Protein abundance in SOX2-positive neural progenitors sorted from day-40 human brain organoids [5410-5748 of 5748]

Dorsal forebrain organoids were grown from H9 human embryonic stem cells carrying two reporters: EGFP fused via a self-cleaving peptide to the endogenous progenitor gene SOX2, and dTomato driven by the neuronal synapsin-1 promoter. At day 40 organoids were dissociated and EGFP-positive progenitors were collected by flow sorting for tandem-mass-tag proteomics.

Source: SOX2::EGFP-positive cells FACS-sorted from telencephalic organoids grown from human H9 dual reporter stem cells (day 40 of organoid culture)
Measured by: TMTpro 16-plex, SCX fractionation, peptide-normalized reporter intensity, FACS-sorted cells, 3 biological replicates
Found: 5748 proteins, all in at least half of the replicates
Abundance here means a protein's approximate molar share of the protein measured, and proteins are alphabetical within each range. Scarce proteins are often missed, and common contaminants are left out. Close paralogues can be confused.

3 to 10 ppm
Phospholipid-transporting ATPase ABCA3 (ABCA3); Mitochondrial potassium channel ATP-binding subunit (ABCB8); ATP-binding cassette sub-family C member 4 (ABCC4); Double-stranded RNA-specific editase 1 (ADARB1); Aftiphilin (AFTPH); UDP-N-acetylglucosamine transferase subunit ALG13 (ALG13); Activating molecule in BECN1-regulated autophagy protein 1 (AMBRA1); Ankyrin-3 (ANK3); Ankyrin repeat domain-containing protein 11 (ANKRD11); Ankyrin repeat domain-containing protein 12 (ANKRD12); Anoctamin-10 (ANO10); AP-4 complex subunit beta-1 (AP4B1); AP-4 complex subunit epsilon-1 (AP4E1); Adenomatous polyposis coli protein (APC).
Adenomatous polyposis coli protein 2 (APC2); Amyloid beta precursor like protein 1 (APLP1); Serine/threonine-protein kinase A-Raf (ARAF); Brefeldin A-inhibited guanine nucleotide-exchange protein 2 (ARFGEF2); Rho GTPase-activating protein 23 (ARHGAP23); Rho GTPase-activating protein 32 (ARHGAP32); Rho GTPase-activating protein 39 (ARHGAP39); Rho guanine nucleotide exchange factor 40 (ARHGEF40); Rho guanine nucleotide exchange factor 6 (ARHGEF6); Aryl hydrocarbon receptor nuclear translocator (ARNT); Ankyrin repeat and SOCS box protein 6 (ASB6); Acid-sensing ion channel 1 (ASIC1); Autophagy-related protein 9A (ATG9A); Plasma membrane calcium-transporting ATPase 2 (ATP2B2).
V-type proton ATPase 116 kDa subunit a 2 (ATP6V0A2); Beta-1,4 N-acetylgalactosaminyltransferase 1 (B4GALNT1); BBSome complex member BBS1 (BBS1); Brevican core protein (BCAN); Protein bicaudal D homolog 1 (BICD1); RecQ-like DNA helicase BLM (BLM); Bridge-like lipid transfer protein family member 2 (BLTP2); Bridge-like lipid transfer protein family member 3A (BLTP3A); Bone morphogenetic protein receptor type-2 (BMPR2); Bromodomain and PHD finger-containing protein 3 (BRPF3); Bromodomain and WD repeat-containing protein 3 (BRWD3); BTB/POZ domain-containing protein 2 (BTBD2); Biotinidase (BTD); UPF0711 protein C18orf21 (C18orf21).
Phospholipid transfer protein C2CD2L (C2CD2L); Calcineurin-binding protein cabin-1 (CABIN1); Voltage-dependent L-type calcium channel subunit beta-1 (CACNB1); Calcium/calmodulin-dependent protein kinase kinase 1 (CAMKK1); Capping protein, Arp2/3 and myosin-I linker protein 3 (CARMIL3); Voltage-dependent calcium channel beta subunit-associated regulatory protein (CBARP); E3 ubiquitin-protein ligase CBL-B (CBLB); Codanin-1 (CDAN1); Serine/threonine-protein kinase MRCK alpha (CDC42BPA); Mitochondrial tRNA methylthiotransferase CDK5RAP1 (CDK5RAP1); CDK5 regulatory subunit-associated protein 2 (CDK5RAP2); Cadherin EGF LAG seven-pass G-type receptor 2 (CELSR2); Centrosomal protein of 135 kDa (CEP135); Centrosomal protein of 192 kDa (CEP192).
Centrosome-associated protein CEP250 (CEP250); Centrosomal protein of 290 kDa (CEP290); Protein capicua homolog (CIC); Citron Rho-interacting kinase (CIT); Connector enhancer of kinase suppressor of ras 2 (CNKSR2); Collagen alpha-1(I) chain (COL1A1); Collagen alpha-2(I) chain (COL1A2); Collagen alpha-1(III) chain (COL3A1); Collagen alpha-2(VI) chain (COL6A2); Carbamoyl-phosphate synthase [ammonia], mitochondrial (CPS1); Cortactin-binding protein 2 (CTTNBP2); Homeobox protein cut-like 2 (CUX2); Cytochrome b5 reductase 4 (CYB5R4); GATOR1 complex protein DEPDC5 (DEPDC5).
DIS3-like exonuclease 1 (DIS3L); Disks large homolog 5 (DLG5); Disks large-associated protein 5 (DLGAP5); DmX-like protein 1 (DMXL1); DNA replication ATP-dependent helicase/nuclease DNA2 (DNA2); DnaJ homolog subfamily C member 12 (DNAJC12); Dedicator of cytokinesis protein 3 (DOCK3); Protein DOP1B (DOP1B); Dipeptidyl peptidase 8 (DPP8); Transcription factor COE3 (EBF3); ER degradation-enhancing alpha-mannosidase-like protein 3 (EDEM3); Protein EFR3 homolog B (EFR3B); Endosome/lysosome-associated apoptosis and autophagy regulator family member 2 (ELAPOR2); Engulfment and cell motility protein 1 (ELMO1).
Ephrin type-A receptor 3 (EPHA3); Ephrin type-A receptor 7 (EPHA7); Receptor tyrosine-protein kinase erbB-2 (ERBB2); DNA excision repair protein ERCC-6 (ERCC6); Steroid hormone receptor ERR1 (ESRRA); Protein FAM13A (FAM13A); Protein FAM193A (FAM193A); Protein FAM8A1 (FAM8A1); FAST kinase domain-containing protein 1, mitochondrial (FASTKD1); FAST kinase domain-containing protein 2, mitochondrial (FASTKD2); F-box/LRR-repeat protein 19 (FBXL19); FYVE, RhoGEF and PH domain-containing protein 1 (FGD1); Frizzled-3 (FZD3); Gamma-aminobutyric acid type B receptor subunit 1 (GABBR1).
GRB2-associated and regulator of MAPK protein 1 (GAREM1); GRB10-interacting GYF protein 1 (GIGYF1); G patch domain-containing protein 2 (GPATCH2); G-protein-signaling modulator 2 (GPSM2); Protein Aster-B (GRAMD1B); Glutamate receptor 1 (GRIA1); Glutamate receptor 2 (GRIA2); Guanylate cyclase soluble subunit alpha-2 (GUCY1A2); Histone deacetylase 7 (HDAC7); E3 ubiquitin-protein ligase HECW2 (HECW2); Probable helicase with zinc finger domain (HELZ); Probable E3 ubiquitin-protein ligase HERC1 (HERC1); E3 ubiquitin-protein ligase HERC2 (HERC2); Basement membrane-specific heparan sulfate proteoglycan core protein (HSPG2).
Intraflagellar transport protein 172 homolog (IFT172); Inositol polyphosphate 1-phosphatase (INPP1); Ras GTPase-activating-like protein IQGAP3 (IQGAP3); Insulin receptor substrate 2 (IRS2); Protein Jade-1 (JADE1); Janus kinase and microtubule-interacting protein 1 (JAKMIP1); Probable JmjC domain-containing histone demethylation protein 2C (JMJD1C); Histone acetyltransferase KAT6B (KAT6B); Kazrin (KAZN); Lysine-specific demethylase 4C (KDM4C); Lysine-specific demethylase 6B (KDM6B); Kelch-like ECH-associated protein 1 (KEAP1); Kelch-like protein 29 (KLHL29); Histone-lysine N-methyltransferase 2B (KMT2B).
Histone-lysine N-methyltransferase 2C (KMT2C); Histone-lysine N-methyltransferase 2D (KMT2D); Inactive histone-lysine N-methyltransferase 2E (KMT2E); N-lysine methyltransferase KMT5A (KMT5A); Histone-lysine N-methyltransferase KMT5B (KMT5B); Histone-lysine N-methyltransferase KMT5C (KMT5C); Laminin subunit beta-2 (LAMB2); La-related protein 6 (LARP6); Serine/threonine-protein kinase LATS1 (LATS1); LETM1 domain-containing protein 1 (LETMD1); Hormone-sensitive lipase (LIPE); Serine/threonine-protein kinase LMTK3 (LMTK3); LON peptidase N-terminal domain and RING finger protein 2 (LONRF2); Phosphatidate phosphatase LPIN2 (LPIN2).
E3 ubiquitin-protein ligase listerin (LTN1); MAP kinase-activating death domain protein (MADD); Membrane-associated guanylate kinase, WW and PDZ domain-containing protein 3 (MAGI3); Mastermind-like protein 1 (MAML1); Alpha-mannosidase 2x (MAN2A2); Mitogen-activated protein kinase kinase kinase 20 (MAP3K20); C-Jun-amino-terminal kinase-interacting protein 1 (MAPK8IP1); Nuclear protein MDM1 (MDM1); Mediator of RNA polymerase II transcription subunit 13 (MED13); Mediator of RNA polymerase II transcription subunit 13-like (MED13L); Alpha-1,6-mannosylglycoprotein 6-beta-N-acetylglucosaminyltransferase A (MGAT5); Misshapen-like kinase 1 (MINK1); Transcriptional activator MN1 (MN1); DBH-like monooxygenase protein 1 (MOXD1).
55 kDa erythrocyte membrane protein (MPP1); Maestro heat-like repeat-containing protein family member 1 (MROH1); Methionyl-tRNA formyltransferase, mitochondrial (MTFMT); Unconventional myosin-Vb (MYO5B); Myelin transcription factor 1-like protein (MYT1L); Glutamine-dependent NAD(+) synthetase (NADSYN1); Neural cell adhesion molecule 2 (NCAM2); Nuclear receptor coactivator 1 (NCOA1); E3 ubiquitin-protein ligase NEDD4 (NEDD4); Nuclear factor NF-kappa-B p105 subunit (NFKB1); Transcriptional repressor NF-X1 (NFX1); BOS complex subunit NOMO2 (NOMO2); Neuronal cell adhesion molecule (NRCAM); Protein NYNRIN (NYNRIN).
Oxysterol-binding protein-related protein 6 (OSBPL6); Paladin (PALD1); Peptidyl-glycine alpha-amidating monooxygenase (PAM); PAN2-PAN3 deadenylation complex catalytic subunit PAN2 (PAN2); Pericentrin (PCNT); Paternally-expressed gene 3 protein (PEG3); Phosphorylase b kinase regulatory subunit alpha, skeletal muscle isoform (PHKA1); PH domain leucine-rich repeat-containing protein phosphatase 1 (PHLPP1); Plakophilin-4 (PKP4); Pleckstrin homology domain-containing family G member 2 (PLEKHG2); Pleckstrin homology domain-containing family G member 3 (PLEKHG3); Phospholipid phosphatase-related protein type 3 (PLPPR3); Plexin-C1 (PLXNC1); DNA-directed RNA polymerase I subunit RPA1 (POLR1A).
DNA-directed RNA polymerase I subunit RPA2 (POLR1B); DNA-directed RNA polymerase, mitochondrial (POLRMT); Protein phosphatase 1 regulatory subunit 12B (PPP1R12B); Protein phosphatase 1 regulatory subunit 12C (PPP1R12C); Apoptosis-stimulating of p53 protein 1 (PPP1R13B); Inactive tyrosine-protein kinase PRAG1 (PRAG1); PR domain zinc finger protein 15 (PRDM15); PR domain zinc finger protein 8 (PRDM8); cAMP-dependent protein kinase type I-beta regulatory subunit (PRKAR1B); Protein PRR14L (PRR14L); Pentatricopeptide repeat-containing protein 1, mitochondrial (PTCD1); Receptor-type tyrosine-protein phosphatase F (PTPRF); Receptor-type tyrosine-protein phosphatase gamma (PTPRG); Pseudouridylate synthase PUS7L (PUS7L).
RPA-related protein RADX (RADX); Ras GTPase-activating protein 2 (RASA2); Ras GTPase-activating protein 3 (RASA3); Ras GTPase-activating protein nGAP (RASAL2); Retinoblastoma-like protein 2 (RBL2); Roquin-1 (RC3H1); DNA-binding protein RFX7 (RFX7); Rapamycin-insensitive companion of mTOR (RICTOR); E3 ubiquitin-protein ligase RLIM (RLIM); E3 ubiquitin-protein ligase RNF213 (RNF213); E3 ubiquitin-protein ligase RNF34 (RNF34); E3 ubiquitin-protein ligase RNFT2 (RNFT2); RNA polymerase I-specific transcription initiation factor RRN3 (RRN3); NAD(P)H oxidoreductase RTN4IP1, mitochondrial (RTN4IP1).
Sal-like protein 3 (SALL3); Selenocysteine insertion sequence-binding protein 2 (SECISBP2); Semaphorin-4C (SEMA4C); Semaphorin-5B (SEMA5B); Sentrin-specific protease 5 (SENP5); Sentrin-specific protease 6 (SENP6); Probable helicase senataxin (SETX); Seizure 6-like protein (SEZ6L); Seizure 6-like protein 2 (SEZ6L2); Scm-like with four MBT domains protein 1 (SFMBT1); Endophilin-A3 (SH3GL3); SHC-transforming protein 3 (SHC3); Protein Shroom2 (SHROOM2); Signal-induced proliferation-associated 1-like protein 2 (SIPA1L2).
Signal-induced proliferation-associated 1-like protein 3 (SIPA1L3); Solute carrier family 12 member 9 (SLC12A9); Sodium bicarbonate cotransporter 3 (SLC4A7); Electroneutral sodium bicarbonate exchanger 1 (SLC4A8); SWI/SNF-related matrix-associated actin-dependent regulator of chromatin subfamily D member 2 (SMARCD2); Sorting nexin-29 (SNX29); Sterol regulatory element-binding protein 2 (SREBF2); Protein phosphatase Slingshot homolog 2 (SSH2); Nesprin-1 (SYNE1); TGF-beta-activated kinase 1 and MAP3K7-binding protein 3 (TAB3); Transforming acidic coiled-coil-containing protein 2 (TACC2); Transforming acidic coiled-coil-containing protein 3 (TACC3); Transport and Golgi organization protein 6 homolog (TANGO6); 3'-5' RNA nuclease TATDN2 (TATDN2).
TBC1 domain family member 22B (TBC1D22B); Teneurin-4 (TENM4); Trimethylguanosine synthase (TGS1); Thyroid hormone receptor alpha (THRA); Tight junction-associated protein 1 (TJAP1); Transmembrane protein 121B (TMEM121B); Transmembrane protein 143 (TMEM143); Transmembrane protein 169 (TMEM169); Tenascin (TNC); Trinucleotide repeat-containing gene 18 protein (TNRC18); Trinucleotide repeat-containing gene 6C protein (TNRC6C); Apoptosis-stimulating of p53 protein 2 (TP53BP2); TNF receptor-associated factor 4 (TRAF4); E3 ubiquitin-protein ligase TRIM47 (TRIM47).
E3 ubiquitin-protein ligase TRIM56 (TRIM56); tRNA-splicing endonuclease subunit Sen2 (TSEN2); Tau-tubulin kinase 1 (TTBK1); Tetratricopeptide repeat protein 17 (TTC17); Tetratricopeptide repeat protein 28 (TTC28); Transcription termination factor 1 (TTF1); Ubiquitin carboxyl-terminal hydrolase 34 (USP34); Utrophin (UTRN); UV-stimulated scaffold protein A (UVSSA); Very low-density lipoprotein receptor (VLDLR); WD repeat-containing protein 17 (WDR17); GATOR2 complex protein WDR24 (WDR24); WD repeat-containing protein 81 (WDR81); Wee1-like protein kinase (WEE1).
WAS/WASL-interacting protein family member 3 (WIPF3); XK-related protein 7 (XKR7); 3'-5' RNA helicase YTHDC2 (YTHDC2); Zinc finger BED domain-containing protein 4 (ZBED4); Zinc finger and BTB domain-containing protein 24 (ZBTB24); Zinc finger C3H1 domain-containing protein (ZFC3H1); Zinc finger FYVE domain-containing protein 26 (ZFYVE26); Zinc finger FYVE domain-containing protein 9 (ZFYVE9); Zinc finger protein 184 (ZNF184); Zinc finger protein 25 (ZNF25); Zinc finger protein 282 (ZNF282); Zinc finger protein 319 (ZNF319); Zinc finger protein 490 (ZNF490); Zinc finger protein 555 (ZNF555).
Zinc finger protein 594 (ZNF594); Zinc finger protein 646 (ZNF646); Zinc finger protein 777 (ZNF777); Zinc finger protein 821 (ZNF821); Zinc finger protein 91 (ZNF91); Zinc finger and SCAN domain-containing protein 26 (ZSCAN26); Zinc finger SWIM domain-containing protein 8 (ZSWIM8).

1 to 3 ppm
Centrosome-associated protein ALMS1 (ALMS1); Brefeldin A-inhibited guanine nucleotide-exchange protein 3 (ARFGEF3); Armadillo repeat-containing X-linked protein 4 (ARMCX4); Protein bassoon (BSN); Centrosome-associated protein 350 (CEP350); Chondroitin sulfate synthase 1 (CHSY1); Protein CLEC16A (CLEC16A); Collagen alpha-3(VI) chain (COL6A3); Protein cramped-like (CRAMP1); Ubiquitin carboxyl-terminal hydrolase CYLD (CYLD); Disks large-associated protein 1 (DLGAP1); Dystrophin (DMD); FYVE, RhoGEF and PH domain-containing protein 6 (FGD6); Granule associated Rac and RHOG effector protein 1 (GARRE1).
Little elongation complex subunit 1 (ICE1); Serine/threonine-protein kinase LMTK2 (LMTK2); Unconventional myosin-X (MYO10); NEDD4-binding protein 2 (N4BP2); Enhancer of filamentation 1 (NEDD9); Neuropilin-2 (NRP2); Oxysterol-binding protein 2 (OSBP2); Protein piccolo (PCLO); Dual specificity calcium/calmodulin-dependent 3',5'-cyclic nucleotide phosphodiesterase 1C (PDE1C); Plexin-A3 (PLXNA3); Tyrosine-protein phosphatase non-receptor type 13 (PTPN13); Peroxidasin homolog (PXDN); Roquin-2 (RC3H2); Roundabout homolog 1 (ROBO1).
SH3 and PX domain-containing protein 2A (SH3PXD2A); E3 ubiquitin-protein ligase SH3RF3 (SH3RF3); Signal-induced proliferation-associated 1-like protein 1 (SIPA1L1); Structure-specific endonuclease subunit SLX4 (SLX4); Nonsense-mediated mRNA decay factor SMG7 (SMG7); Sortilin-related receptor (SORL1); Suppression of tumorigenicity 18 protein (ST18); Synemin (SYNM); KICSTOR complex protein SZT2 (SZT2); Antigen peptide transporter 1 (TAP1); Protein TASOR 2 (TASOR2); Thrombospondin-1 (THBS1); Rho guanine nucleotide exchange factor TIAM2 (TIAM2); E3 ubiquitin-protein ligase TRIM37 (TRIM37).
Gamma-tubulin complex component 6 (TUBGCP6); UDP-glucose:glycoprotein glucosyltransferase 2 (UGGT2); Intermembrane lipid transfer protein VPS13D (VPS13D); Zinc finger and BTB domain-containing protein 25 (ZBTB25); Zinc finger protein 791 (ZNF791).

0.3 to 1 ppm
Bridge-like lipid transfer protein family member 1 (BLTP1); Cadherin EGF LAG seven-pass G-type receptor 3 (CELSR3); FH2 domain-containing protein 1 (FHDC1); G-protein coupled receptor-associated sorting protein 1 (GPRASP1); Neurexin-2 (NRXN2).